RGD1307929 Protein RGD1307929 in Rattus norvegicus [F1LSX1]

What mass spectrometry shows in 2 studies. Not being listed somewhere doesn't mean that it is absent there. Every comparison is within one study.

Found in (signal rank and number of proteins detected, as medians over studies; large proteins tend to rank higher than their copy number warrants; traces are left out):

- heart	rank 4100 of 6700 (1 study)

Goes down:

- membrane-enriched fraction of rat L6 myoblast cell line differentiated into myotubes; 3 days of differentiation vs undifferentiated myoblasts: 1.4-fold (n=3)
- membrane-enriched fraction of rat L6 myoblast cell line differentiated into myotubes; 7-day myotubes vs undifferentiated myoblasts: 1.7-fold (n=3)